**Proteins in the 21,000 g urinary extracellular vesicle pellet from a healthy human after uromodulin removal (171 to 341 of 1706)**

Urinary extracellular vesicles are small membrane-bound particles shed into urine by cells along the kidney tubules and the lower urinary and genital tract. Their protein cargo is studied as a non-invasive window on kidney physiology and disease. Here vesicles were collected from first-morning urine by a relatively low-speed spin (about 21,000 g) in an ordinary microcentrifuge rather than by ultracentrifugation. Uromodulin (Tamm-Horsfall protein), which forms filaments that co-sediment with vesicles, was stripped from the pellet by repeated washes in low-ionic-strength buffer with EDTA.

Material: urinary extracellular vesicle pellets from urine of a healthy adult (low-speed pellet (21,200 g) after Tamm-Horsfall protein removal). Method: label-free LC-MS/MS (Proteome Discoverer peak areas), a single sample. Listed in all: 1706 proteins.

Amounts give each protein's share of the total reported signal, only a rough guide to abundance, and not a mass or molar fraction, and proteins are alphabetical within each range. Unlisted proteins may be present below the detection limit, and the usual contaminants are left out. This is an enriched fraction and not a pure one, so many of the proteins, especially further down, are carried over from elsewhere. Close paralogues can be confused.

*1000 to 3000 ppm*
symbol	protein
ABCB1	ATP-dependent translocase ABCB1
ACY1	Aminoacylase-1
ADH5	Alcohol dehydrogenase class-3
ALB	Albumin
ARF4	ADP-ribosylation factor 4
ARF5	ADP-ribosylation factor 5
ARHGDIA	Rho GDP-dissociation inhibitor 1
BASP1	Brain acid soluble protein 1
BHMT2	S-methylmethionine--homocysteine S-methyltransferase BHMT2
BROX	BRO1 domain-containing protein BROX
CALB1	Calbindin
CKM	Creatine kinase M-type
CMBL	Carboxymethylenebutenolidase homolog
EPS8L2	Epidermal growth factor receptor kinase substrate 8-like protein 2
FBP2	Fructose-1,6-bisphosphatase isozyme 2
GNG12	Guanine nucleotide-binding protein G(I)/G(S)/G(O) subunit gamma-12
GSN	Gelsolin
IGHG1	Immunoglobulin heavy constant gamma 1
IGHG3	Immunoglobulin heavy constant gamma 3
MT1G	Metallothionein-1G
PDCD6	Programmed cell death protein 6
PRDX5	Peroxiredoxin-5, mitochondrial
RAB11B	Ras-related protein Rab-11B
RAB5C	Ras-related protein Rab-5C
RHOQ	Rho-related GTP-binding protein RhoQ
SERPINA1	Alpha-1-antitrypsin
SLC2A5	Solute carrier family 2, facilitated glucose transporter member 5
UCHL1	Ubiquitin carboxyl-terminal hydrolase isozyme L1
UPK2	Uroplakin-2
VIM	Vimentin
VTN	Vitronectin

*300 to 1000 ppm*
gene	protein
ABHD14B	Putative protein-lysine deacylase ABHD14B
ACTN1	Alpha-actinin-1
ACTN4	Alpha-actinin-4
AHCY	Adenosylhomocysteinase
ALDH1A1	Aldehyde dehydrogenase 1A1
ALDH9A1	4-trimethylaminobutyraldehyde dehydrogenase
ALDOC	Fructose-bisphosphate aldolase C
AMBP	Protein AMBP
ANXA1	Annexin A1
ANXA13	Annexin A13
ANXA3	Annexin A3
ANXA6	Annexin A6
ANXA7	Annexin A7
APOC3	Apolipoprotein C-III
APOE	Apolipoprotein E
AQP2	Aquaporin-2
ARL3	ADP-ribosylation factor-like protein 3
ATP12A	Potassium-transporting ATPase alpha chain 2
ATP1A1	Sodium/potassium-transporting ATPase subunit alpha-1
ATP1A2	Sodium/potassium-transporting ATPase subunit alpha
ATP6V0A4	V-type proton ATPase 116 kDa subunit a 4
ATP6V1C2	V-type proton ATPase subunit C 2
ATP6V1D	V-type proton ATPase subunit D
ATP6V1F	V-type proton ATPase subunit F
ATP6V1G1	V-type proton ATPase subunit G 1
ATP6V1H	V-type proton ATPase subunit H
AZGP1	Zinc-alpha-2-glycoprotein
B2M	Beta-2-microglobulin
BDH2	Dehydrogenase/reductase SDR family member 6
BLVRB	Flavin reductase (NADPH)
CAB39	Calcium-binding protein 39
CAP1	Adenylyl cyclase-associated protein 1
CAPN2	Calpain-2 catalytic subunit
CBR3	Carbonyl reductase [NADPH] 3
CCT2	T-complex protein 1 subunit beta
CD9	Tetraspanin
CFD	Complement factor D
CHMP1B	Charged multivesicular body protein 1b
CHMP2A	Charged multivesicular body protein 2a
CHMP4B	Charged multivesicular body protein 4b
CHMP5	Charged multivesicular body protein 5
CLIC4	Chloride intracellular channel protein 4
CLTC	Clathrin heavy chain 1
CORO1B	Coronin-1B
COTL1	Coactosin-like protein
CPNE3	Copine-3
CRYL1	Lambda-crystallin homolog
CRYM	Ketimine reductase mu-crystallin
CUBN	Cubilin
DBI	Acyl-CoA-binding protein
DCXR	L-xylulose reductase
DDAH1	N(G),N(G)-dimethylarginine dimethylaminohydrolase 1
DDT	D-dopachrome decarboxylase
DSTN	Destrin
EEF2	Elongation factor 2
EHD1	EH domain-containing protein 1
EHD4	EH domain-containing protein 4
EIF5A	Eukaryotic translation initiation factor 5A-1
ESD	S-formylglutathione hydrolase
FABP1	Fatty acid-binding protein, liver
FASN	Fatty acid synthase
FTH1	Ferritin heavy chain
FTL	Ferritin light chain
GNA11	Guanine nucleotide-binding protein subunit alpha-11
GNA14	Guanine nucleotide-binding protein subunit alpha-14
GNAQ	Guanine nucleotide-binding protein G(q) subunit alpha
GNG7	Guanine nucleotide-binding protein G(I)/G(S)/G(O) subunit gamma-7
GOT1	Aspartate aminotransferase, cytoplasmic
GPD1L	Glycerol-3-phosphate dehydrogenase 1-like protein
GSR	Glutathione reductase, mitochondrial
HEBP1	Heme-binding protein 1
HEBP2	Heme-binding protein 2
HRAS	GTPase HRas
HSP90B1	Endoplasmin
IDH2	Isocitrate dehydrogenase [NADP], mitochondrial
IGHA1	Immunoglobulin heavy constant alpha 1
IGHG2	Immunoglobulin heavy constant gamma 2
IGHG4	Immunoglobulin heavy constant gamma 4
IGKC	Immunoglobulin kappa constant
IGLC2	Immunoglobulin lambda constant 2
IGLC7	Immunoglobulin lambda constant 7
IGLL5	Immunoglobulin lambda-like polypeptide 5
KNG1	Kininogen-1
KRAS	GTPase KRas
LAMP1	Lysosome-associated membrane glycoprotein 1
LCK	Tyrosine-protein kinase Lck
LDHA	L-lactate dehydrogenase A chain
LGALS3	Galectin-3
MAN1A1	Mannosyl-oligosaccharide 1,2-alpha-mannosidase IA
MYH9	Myosin-9
MYL6	Myosin light polypeptide 6
NAPA	Alpha-soluble NSF attachment protein
NEFH	Neurofilament heavy polypeptide
NIBAN1	Protein Niban 1
NME1-NME2	Nucleoside diphosphate kinase
NRAS	GTPase NRas
PCYOX1	Prenylcysteine oxidase 1
PDCD10	Programmed cell death protein 10
PDXK	Pyridoxal kinase
PGD	6-phosphogluconate dehydrogenase, decarboxylating
PHGDH	D-3-phosphoglycerate dehydrogenase
PKLR	Pyruvate kinase PKLR
PPP1CA	Serine/threonine-protein phosphatase PP1-alpha catalytic subunit
PPP1CB	Serine/threonine-protein phosphatase PP1-beta catalytic subunit
PRKAR2A	cAMP-dependent protein kinase type II-alpha regulatory subunit
PRSS8	Prostasin
PSMA1	Proteasome subunit alpha type-1
RAB2A	Ras-related protein Rab-2A
RAB5A	Ras-related protein Rab-5A
RAB5B	Ras-related protein Rab-5B
RAB7A	Ras-related protein Rab-7a
RBP4	Retinol-binding protein
RHOB	Rho-related GTP-binding protein RhoB
RHOG	Rho-related GTP-binding protein RhoG
SAMM50	Sorting and assembly machinery component 50 homolog
SCIN	Scinderin
SDCBP	Syntenin-1
SEMA3C	Semaphorin-3C
SERPINB6	Serpin B6
SERPING1	Plasma protease C1 inhibitor
SLC12A3	Solute carrier family 12 member 3
SMS	Spermine synthase
STK24	Serine/threonine-protein kinase 24
STK25	Serine/threonine-protein kinase 25
STK26	Serine/threonine-protein kinase 26
STOM	Stomatin
SUSD2	Sushi domain-containing protein 2
TMPRSS2	Transmembrane protease serine 2
TPT1	Translationally-controlled tumor protein
TSG101	Tumor susceptibility gene 101 protein
TSPAN8	Tetraspanin-8
TTR	Transthyretin
TXNDC17	Thioredoxin domain-containing protein 17
UBA1	Ubiquitin-like modifier-activating enzyme 1
VAT1	Synaptic vesicle membrane protein VAT-1 homolog
VDAC2	Voltage-dependent anion-selective channel protein 2
VDAC3	Non-selective voltage-gated ion channel VDAC3
VPS4A	Vacuolar protein sorting-associated protein 4A
VPS4B	Vacuolar protein sorting-associated protein 4B
VTA1	Chromosome 6 open reading frame 55, isoform CRA_b